Proteins in size-exclusion-isolated extracellular vesicles from serum of human lymphoma patients (rows 1–266 of 800)

Extracellular vesicles were isolated from serum of lymphoma patients by size-exclusion chromatography, which separates particles from smaller proteins by size. Lipoproteins and large protein complexes elute with vesicles, so serum vesicle preparations often carry abundant plasma proteins.

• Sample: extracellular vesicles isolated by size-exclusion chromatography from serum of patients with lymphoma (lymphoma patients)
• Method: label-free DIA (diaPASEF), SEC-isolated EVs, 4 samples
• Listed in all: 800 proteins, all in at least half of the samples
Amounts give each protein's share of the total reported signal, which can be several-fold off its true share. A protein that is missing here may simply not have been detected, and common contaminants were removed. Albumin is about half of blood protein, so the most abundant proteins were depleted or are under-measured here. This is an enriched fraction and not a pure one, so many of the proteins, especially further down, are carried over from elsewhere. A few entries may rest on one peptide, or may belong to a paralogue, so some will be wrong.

1. A2M – Alpha-2-macroglobulin [P01023] | 6.9%
2. HP – Haptoglobin [P00738] | 6.5%
3. P0DOX6 – Immunoglobulin mu heavy chain | 3.8%
4. P0DOX5 – Immunoglobulin gamma-1 heavy chain | 3.8%
5. C4BPA – C4b-binding protein alpha chain [P04003] | 3.6%
6. IGHG2 – Immunoglobulin heavy constant gamma 2 [P01859] | 3.5%
7. ALB – Albumin [P02768] | 3.5%
8. IGHA2 – Immunoglobulin heavy constant alpha 2 [P01877] | 3.5%
9. IGLC3 – Immunoglobulin lambda constant 3 [P0DOY3] | 3.4%
10. IGHA1 – Immunoglobulin heavy constant alpha 1 [P01876] | 2.9%
11. P0DOX8 – Immunoglobulin lambda-1 light chain | 2.5%
12. APOB – Apolipoprotein B-100 [P04114] | 2.4%
13. APOC2 – Apolipoprotein C-II [P02655] | 2.2%
14. APOA1 – Apolipoprotein A-I [P02647] | 2.1%
15. P0DOX7 – Immunoglobulin kappa light chain | 1.8%
16. IGHV3-33 – Immunoglobulin heavy variable 3-33 [P01772] | 1.7%
17. IGLL1 – Immunoglobulin lambda-like polypeptide 1 [P15814] | 1.6%
18. CFH – Complement factor H [P08603] | 1.4%
19. C3 – Complement C3 [P01024] | 1.4%
20. CD5L – CD5 antigen-like [O43866] | 1.3%
21. IGHM – Immunoglobulin heavy constant mu [P01871] | 1.3%
22. HBB – Hemoglobin subunit beta [P68871] | 1.3%
23. FN1 – Fibronectin [P02751] | 1.2%
24. VWF – von Willebrand factor [P04275] | 1.2%
25. APOE – Apolipoprotein E [P02649] | 1.1%
26. PROS1 – Vitamin K-dependent protein S [P07225] | 0.96%
27. AMBP – Protein AMBP [P02760] | 0.94%
28. CLU – Clusterin [P10909] | 0.92%
29. APOD – Apolipoprotein D [P05090] | 0.89%
30. ITIH2 – Inter-alpha-trypsin inhibitor heavy chain H2 [P19823] | 0.87%
31. APOC3 – Apolipoprotein C-III [P02656] | 0.81%
32. APOA2 – Apolipoprotein A-II [P02652] | 0.81%
33. ITIH4 – Inter-alpha-trypsin inhibitor heavy chain H4 [Q14624] | 0.78%
34. LPA – Apolipoprotein(a) [P08519] | 0.77%
35. TF – Serotransferrin [P02787] | 0.76%
36. VTN – Vitronectin [P04004] | 0.74%
37. HPX – Hemopexin [P02790] | 0.72%
38. JCHAIN – Immunoglobulin J chain [P01591] | 0.72%
39. SERPINA1 – Alpha-1-antitrypsin [P01009] | 0.69%
40. THBS1 – Thrombospondin-1 [P07996] | 0.68%
41. IGKV3-20 – Immunoglobulin kappa variable 3-20 [P01619] | 0.65%
42. C4A – Complement C4-A [P0C0L4] | 0.64%
43. SERPING1 – Plasma protease C1 inhibitor [P05155] | 0.61%
44. F2 – Prothrombin [P00734] | 0.58%
45. HPR – Haptoglobin-related protein [P00739] | 0.57%
46. CP – Ceruloplasmin [P00450] | 0.48%
47. SERPINA3 – Alpha-1-antichymotrypsin [P01011] | 0.47%
48. IGKV3D-20 – Immunoglobulin kappa variable 3D-20 [A0A0C4DH25] | 0.47%
49. ITIH1 – Inter-alpha-trypsin inhibitor heavy chain H1 [P19827] | 0.43%
50. C4BPB – C4b-binding protein beta chain [P20851] | 0.42%
51. PON1 – Serum paraoxonase/arylesterase 1 [P27169] | 0.41%
52. APOL1 – Apolipoprotein L1 [O14791] | 0.4%
53. C1R – Complement C1r subcomponent [P00736] | 0.38%
54. C1QC – Complement C1q subcomponent subunit C [P02747] | 0.38%
55. PRG4 – Proteoglycan 4 [Q92954] | 0.37%
56. IGHV5-51 – Immunoglobulin heavy variable 5-51 [A0A0C4DH38] | 0.37%
57. C1S – Complement C1s subcomponent [P09871] | 0.35%
58. LGALS3BP – Galectin-3-binding protein [Q08380] | 0.34%
59. APOH – Beta-2-glycoprotein 1 [P02749] | 0.32%
60. C1QB – Complement C1q subcomponent subunit B [P02746] | 0.3%
61. APOC1 – Apolipoprotein C-I [P02654] | 0.3%
62. FCGBP – IgGFc-binding protein [Q9Y6R7] | 0.3%
63. IGHG3 – Immunoglobulin heavy constant gamma 3 [P01860] | 0.29%
64. MASP1 – Mannan-binding lectin serine protease 1 [P48740] | 0.25%
65. IGKC – Immunoglobulin kappa constant [P01834] | 0.24%
66. ORM1 – Alpha-1-acid glycoprotein 1 [P02763] | 0.24%
67. C5 – Complement C5 [P01031] | 0.23%
68. DOCK4 – Dedicator of cytokinesis protein 4 [Q8N1I0] | 0.23%
69. CFHR1 – Complement factor H-related protein 1 [Q03591] | 0.22%
70. APOC4 – Apolipoprotein C-IV [P55056] | 0.2%
71. KNG1 – Kininogen-1 [P01042] | 0.19%
72. HBA1 – Hemoglobin subunit alpha [P69905] | 0.16%
73. ITIH3 – Inter-alpha-trypsin inhibitor heavy chain H3 [Q06033] | 0.15%
74. IGHV3-43D – Immunoglobulin heavy variable 3-43D [P0DP04] | 0.15%
75. C4B – Complement C4-B [P0C0L5] | 0.14%
76. RUFY2 – RUN and FYVE domain-containing protein 2 [Q8WXA3] | 0.13%
77. A1BG – Alpha-1B-glycoprotein [P04217] | 0.13%
78. FCN2 – Ficolin-2 [Q15485] | 0.13%
79. C1QA – Complement C1q subcomponent subunit A [P02745] | 0.13%
80. C9 – Complement component C9 [P02748] | 0.13%
81. FCN3 – Ficolin-3 [O75636] | 0.13%
82. GC – Vitamin D-binding protein [P02774] | 0.12%
83. IGKV3D-15 – Immunoglobulin kappa variable 3D-15 [A0A087WSY6] | 0.12%
84. IGLV3-9 – Immunoglobulin lambda variable 3-9 [A0A075B6K5] | 0.12%
85. IGKV4-1 – Immunoglobulin kappa variable 4-1 [P06312] | 0.11%
86. FGA – Fibrinogen alpha chain [P02671] | 0.1%
87. IGKV6-21 – Immunoglobulin kappa variable 6-21 [A0A0C4DH24] | 0.099%
88. KLKB1 – Plasma kallikrein [P03952] | 0.099%
89. APOA4 – Apolipoprotein A-IV [P06727] | 0.098%
90. CPN2 – Carboxypeptidase N subunit 2 [P22792] | 0.093%
91. GSN – Gelsolin [P06396] | 0.091%
92. PLG – Plasminogen [P00747] | 0.091%
93. CFI – Complement factor I [P05156] | 0.09%
94. F5 – Coagulation factor V [P12259] | 0.09%
95. IGKV3-7 – Probable non-functional immunoglobulin kappa variable 3-7 [A0A075B6H7] | 0.089%
96. AFM – Afamin [P43652] | 0.087%
97. IGLV1-51 – Immunoglobulin lambda variable 1-51 [P01701] | 0.086%
98. FBLN1 – Fibulin-1 [P23142] | 0.086%
99. IGLV1-47 – Immunoglobulin lambda variable 1-47 [P01700] | 0.081%
100. APOM – Apolipoprotein M [O95445] | 0.078%
101. ORM2 – Alpha-1-acid glycoprotein 2 [P19652] | 0.077%
102. CFP – Properdin [P27918] | 0.075%
103. AGT – Angiotensinogen [P01019] | 0.074%
104. IGHV3-15 – Immunoglobulin heavy variable 3-15 [A0A0B4J1V0] | 0.073%
105. TNC – Tenascin [P24821] | 0.071%
106. SERPIND1 – Heparin cofactor 2 [P05546] | 0.069%
107. ACTB – Actin, cytoplasmic 1 [P60709] | 0.068%
108. IGHV3-49 – Immunoglobulin heavy variable 3-49 [A0A0A0MS15] | 0.067%
109. IGKV3D-11/IGKV3-11 – Immunoglobulin kappa variable 3D-11 [A0A0A0MRZ8] | 0.066%
110. CFB – Complement factor B [P00751] | 0.065%
111. MASP2 – Mannan-binding lectin serine protease 2 [O00187] | 0.064%
112. AZGP1 – Zinc-alpha-2-glycoprotein [P25311] | 0.062%
113. HRG – Histidine-rich glycoprotein [P04196] | 0.062%
114. SAA4 – Serum amyloid A-4 protein [P35542] | 0.06%
115. IGHV4-34 – Immunoglobulin heavy variable 4-34 [P06331] | 0.06%
116. FGG – Fibrinogen gamma chain [P02679] | 0.06%
117. IGHG4 – Immunoglobulin heavy constant gamma 4 [P01861] | 0.06%
118. IGKV2D-29/IGKV2-29 – Immunoglobulin kappa variable 2D-29 [A0A075B6S2] | 0.059%
119. C6 – Complement component C6 [P13671] | 0.059%
120. PIGR – Polymeric immunoglobulin receptor [P01833] | 0.058%
121. ECM1 – Extracellular matrix protein 1 [Q16610] | 0.056%
122. C7 – Complement component C7 [P10643] | 0.055%
123. ATRN – Attractin [O75882] | 0.054%
124. CPN1 – Carboxypeptidase N catalytic chain [P15169] | 0.054%
125. IGLV7-43 – Immunoglobulin lambda variable 7-43 [P04211] | 0.053%
126. BCHE – Cholinesterase [P06276] | 0.053%
127. P0DOX2 – Immunoglobulin alpha-2 heavy chain | 0.052%
128. GPLD1 – Phosphatidylinositol-glycan-specific phospholipase D [P80108] | 0.052%
129. IGHV3-73 – Immunoglobulin heavy variable 3-73 [A0A0B4J1V6] | 0.051%
130. IGHV1-2 – Immunoglobulin heavy variable 1-2 [P23083] | 0.05%
131. SAA1 – Serum amyloid A-1 protein [P0DJI8] | 0.05%
132. CAMP – Cathelicidin antimicrobial peptide [P49913] | 0.049%
133. APOF – Apolipoprotein F [Q13790] | 0.048%
134. MMRN1 – Multimerin-1 [Q13201] | 0.048%
135. F9 – Coagulation factor IX [P00740] | 0.048%
136. IGKV1-5 – Immunoglobulin kappa variable 1-5 [P01602] | 0.047%
137. IGHV3-35 – Probable non-functional immunoglobulin heavy variable 3-35 [A0A0C4DH35] | 0.047%
138. SERPINC1 – Antithrombin-III [P01008] | 0.047%
139. AHSG – Alpha-2-HS-glycoprotein [P02765] | 0.046%
140. IGHV3-38 – Probable non-functional immunoglobulin heavy variable 3-38 [A0A0C4DH36] | 0.046%
141. IGKV1-6 – Immunoglobulin kappa variable 1-6 [A0A0C4DH72] | 0.045%
142. PZP – Pregnancy zone protein [P20742] | 0.045%
143. IGLV3-10 – Immunoglobulin lambda variable 3-10 [A0A075B6K4] | 0.044%
144. IGHV3-72 – Immunoglobulin heavy variable 3-72 [A0A0B4J1Y9] | 0.044%
145. IGHV6-1 – Immunoglobulin heavy variable 6-1 [A0A0B4J1U7] | 0.043%
146. PF4V1 – Platelet factor 4 variant [P10720] | 0.042%
147. PLTP – Phospholipid transfer protein [P55058] | 0.041%
148. IGKV2-30 – Immunoglobulin kappa variable 2-30 [P06310] | 0.039%
149. IGHV3-64D – Immunoglobulin heavy variable 3-64D [A0A0J9YX35] | 0.039%
150. IGKV2D-24/IGKV2-24 – Probable non-functional immunoglobulin kappa variable 2D-24 [A0A075B6R9] | 0.037%
151. TMSB4X – Thymosin beta-4 [P62328] | 0.037%
152. PCYOX1 – Prenylcysteine oxidase 1 [Q9UHG3] | 0.035%
153. CFHR3 – Complement factor H-related protein 3 [Q02985] | 0.034%
154. LUM – Lumican [P51884] | 0.034%
155. IGLV3-25 – Immunoglobulin lambda variable 3-25 [P01717] | 0.032%
156. ZNF469 – Zinc finger protein 469 [Q96JG9] | 0.031%
157. APCS – Serum amyloid P-component [P02743] | 0.031%
158. CARD9 – Caspase recruitment domain-containing protein 9 [Q9H257] | 0.031%
159. CFHR4 – Complement factor H-related protein 4 [Q92496] | 0.031%
160. SERPINF2 – Alpha-2-antiplasmin [P08697] | 0.03%
161. GP1BA – Platelet glycoprotein Ib alpha chain [P07359] | 0.03%
162. IGKV6D-21 – Immunoglobulin kappa variable 6D-21 [A0A0A0MT36] | 0.03%
163. GPX3 – Glutathione peroxidase 3 [P22352] | 0.029%
164. IGLV9-49 – Immunoglobulin lambda variable 9-49 [A0A0B4J1Y8] | 0.029%
165. IGKV1-37/IGKV1D-37 – Probable non-functional immunoglobulinn kappa variable 1-37 [A0A075B6S9] | 0.028%
166. C8B – Complement component C8 beta chain [P07358] | 0.028%
167. TFRC – Transferrin receptor protein 1 [P02786] | 0.028%
168. IGLV1-44 – Immunoglobulin lambda variable 1-44 [P01699] | 0.027%
169. SLC35B4 – Nucleotide sugar transporter SLC35B4 [Q969S0] | 0.027%
170. TGFBI – Transforming growth factor-beta-induced protein ig-h3 [Q15582] | 0.027%
171. SSC5D – Soluble scavenger receptor cysteine-rich domain-containing protein SSC5D [A1L4H1] | 0.026%
172. MBL2 – Mannose-binding protein C [P11226] | 0.026%
173. IGLV8-61 – Immunoglobulin lambda variable 8-61 [A0A075B6I0] | 0.026%
174. DSP – Desmoplakin [P15924] | 0.026%
175. F13A1 – Coagulation factor XIII A chain [P00488] | 0.025%
176. IGHV3-23 – Immunoglobulin heavy variable 3-23 [P01764] | 0.025%
177. IGKV1-17 – Immunoglobulin kappa variable 1-17 [P01599] | 0.025%
178. IGFALS – Insulin-like growth factor-binding protein complex acid labile subunit [P35858] | 0.025%
179. C2 – Complement C2 [P06681] | 0.024%
180. IGLV5-39 – Immunoglobulin lambda variable 5-39 [A0A0G2JS06] | 0.024%
181. IGKV1-39/IGKV1D-39 – Immunoglobulin kappa variable 1-39 [P01597] | 0.024%
182. IGHV1-69D – Immunoglobulin heavy variable 1-69D [A0A0B4J2H0] | 0.023%
183. IGLV3-19 – Immunoglobulin lambda variable 3-19 [P01714] | 0.023%
184. IGKV1-16 – Immunoglobulin kappa variable 1-16 [P04430] | 0.022%
185. IGLV3-21 – Immunoglobulin lambda variable 3-21 [P80748] | 0.022%
186. FMN2 – Formin-2 [Q9NZ56] | 0.022%
187. IGHV1-18 – Immunoglobulin heavy variable 1-18 [A0A0C4DH31] | 0.021%
188. CDH6 – Cadherin-6 [P55285] | 0.021%
189. CRP – C-reactive protein [P02741] | 0.021%
190. SRGN – Serglycin [P10124] | 0.021%
191. HGFAC – Hepatocyte growth factor activator serine protease [Q04756] | 0.021%
192. IGLV2-33 – Probable non-functional immunoglobulin lambda variable 2-33 [A0A075B6J2] | 0.02%
193. PF4 – Platelet factor 4 [P02776] | 0.02%
194. COG4 – Conserved oligomeric Golgi complex subunit 4 [Q9H9E3] | 0.02%
195. ITGA2B – Integrin alpha-IIb [P08514] | 0.02%
196. LRP1 – Prolow-density lipoprotein receptor-related protein 1 [Q07954] | 0.02%
197. IGLV1-40 – Immunoglobulin lambda variable 1-40 [P01703] | 0.02%
198. SERPINA4 – Kallistatin [P29622] | 0.02%
199. C8A – Complement component C8 alpha chain [P07357] | 0.02%
200. TTR – Transthyretin [P02766] | 0.019%
201. IGKV1D-16 – Immunoglobulin kappa variable 1D-16 [P01601] | 0.019%
202. RELN – Reelin [P78509] | 0.019%
203. IGKJ1 – Immunoglobulin kappa joining 1 [A0A0A0MT89] | 0.019%
204. F10 – Coagulation factor X [P00742] | 0.019%
205. FBN1 – Fibrillin-1 [P35555] | 0.019%
206. FGB – Fibrinogen beta chain [P02675] | 0.019%
207. DEFA1/DEFA3 – Neutrophil defensin 1 [P59665] | 0.019%
208. SVEP1 – Sushi, von Willebrand factor type A, EGF and pentraxin domain-containing protein 1 [Q4LDE5] | 0.018%
209. ZNF266 – Zinc finger protein 266 [Q14584] | 0.018%
210. CFHR5 – Complement factor H-related protein 5 [Q9BXR6] | 0.018%
211. F12 – Coagulation factor XII [P00748] | 0.018%
212. CALB2 – Calretinin [P22676] | 0.018%
213. IGHV3-20 – Immunoglobulin heavy variable 3-20 [A0A0C4DH32] | 0.018%
214. C8G – Complement component C8 gamma chain [P07360] | 0.017%
215. IGHV3-30/IGHV3-30-5 – Immunoglobulin heavy variable 3-30 [P01768] | 0.017%
216. SELENOP – Selenoprotein P [P49908] | 0.017%
217. IGLV2-8 – Immunoglobulin lambda variable 2-8 [P01709] | 0.017%
218. IGHV2-26 – Immunoglobulin heavy variable 2-26 [A0A0B4J1V2] | 0.017%
219. IGKV1-27 – Immunoglobulin kappa variable 1-27 [A0A075B6S5] | 0.017%
220. GP1BB – Platelet glycoprotein Ib beta chain [P13224] | 0.016%
221. S100A8 – Protein S100-A8 [P05109] | 0.016%
222. SAA2 – Serum amyloid A-2 protein [P0DJI9] | 0.016%
223. C1RL – Complement C1r subcomponent-like protein [Q9NZP8] | 0.016%
224. DBH – Dopamine beta-hydroxylase [P09172] | 0.015%
225. IGKV1-12/IGKV1D-12 – Immunoglobulin kappa variable 1-12 [A0A0C4DH73] | 0.015%
226. GAPDH – Glyceraldehyde-3-phosphate dehydrogenase [P04406] | 0.015%
227. LCAT – Phosphatidylcholine-sterol acyltransferase [P04180] | 0.015%
228. IGLV3-12 – Immunoglobulin lambda variable 3-12 [A0A075B6K2] | 0.015%, detected in 3 of 4
229. IGHV3-64 – Immunoglobulin heavy variable 3-64 [A0A075B6Q5] | 0.014%
230. CHL1 – Neural cell adhesion molecule L1-like protein [O00533] | 0.014%
231. FLNA – Filamin-A [P21333] | 0.014%
232. HSPA1A/HSPA1B – Heat shock 70 kDa protein 1A [P0DMV8] | 0.014%
233. SERPINA10 – Protein Z-dependent protease inhibitor [Q9UK55] | 0.014%
234. SELL – L-selectin [P14151] | 0.014%
235. F13B – Coagulation factor XIII B chain [P05160] | 0.013%
236. COL6A3 – Collagen alpha-3(VI) chain [P12111] | 0.013%
237. P0DOX4 – Immunoglobulin epsilon heavy chain | 0.013%
238. COLEC10 – Collectin-10 [Q9Y6Z7] | 0.013%
239. LTBP1 – Latent-transforming growth factor beta-binding protein 1 [Q14766] | 0.013%
240. NID1 – Nidogen-1 [P14543] | 0.013%
241. MARCO – Macrophage receptor MARCO [Q9UEW3] | 0.013%
242. IGHV4-38-2 – Immunoglobulin heavy variable 4-38-2 [P0DP08] | 0.013%
243. TFPI – Tissue factor pathway inhibitor [P10646] | 0.012%
244. IGLV1-36 – Immunoglobulin lambda variable 1-36 [A0A0B4J1U3] | 0.012%
245. PGLYRP2 – N-acetylmuramoyl-L-alanine amidase [Q96PD5] | 0.012%
246. PLA2G7 – Platelet-activating factor acetylhydrolase [Q13093] | 0.012%
247. IGLC7 – Immunoglobulin lambda constant 7 [A0M8Q6] | 0.012%
248. ADGRD1 – Adhesion G-protein coupled receptor D1 [Q6QNK2] | 0.012%
249. HBD – Hemoglobin subunit delta [P02042] | 0.012%
250. ACTG1 – Actin, cytoplasmic 2 [P63261] | 0.012%
251. PODXL – Podocalyxin [O00592] | 0.012%
252. MAPKAPK5 – MAP kinase-activated protein kinase 5 [Q8IW41] | 0.011%, detected in 3 of 4
253. IGHV3-21 – Immunoglobulin heavy variable 3-21 [A0A0B4J1V1] | 0.011%
254. IGHV1-45 – Immunoglobulin heavy variable 1-45 [A0A0A0MS14] | 0.011%
255. P0DOX3 – Immunoglobulin delta heavy chain | 0.011%
256. CNDP1 – Beta-Ala-His dipeptidase [Q96KN2] | 0.011%
257. IGHV3-38-3 – Probable non-functional immunoglobulin heavy variable 3-38-3 [P0DTE1] | 0.011%
258. IGHV3-13 – Immunoglobulin heavy variable 3-13 [P01766] | 0.011%
259. IGLV2-14 – Immunoglobulin lambda variable 2-14 [P01704] | 0.011%
260. TGFB1 – Transforming growth factor beta-1 proprotein [P01137] | 0.011%
261. LRG1 – Leucine-rich alpha-2-glycoprotein [P02750] | 0.011%
262. ARG1 – Arginase-1 [P05089] | 0.011%
263. CLEC3B – Tetranectin [P05452] | 0.01%
264. APP – Amyloid-beta precursor protein [P05067] | 0.01%
265. IGLV2-18 – Immunoglobulin lambda variable 2-18 [A0A075B6J9] | 0.01%
266. IGHV1-69 – Immunoglobulin heavy variable 1-69 [P01742] | 0.01%

The top of the list is made up of plasma proteins rather than vesicle markers: alpha-2-macroglobulin, haptoglobin, immunoglobulins (including IgM and IgA) and apolipoproteins such as APOB, APOE and apolipoprotein(a). These large complexes and lipoprotein particles co-elute with vesicles, so the list describes the vesicle-containing fraction rather than pure vesicles.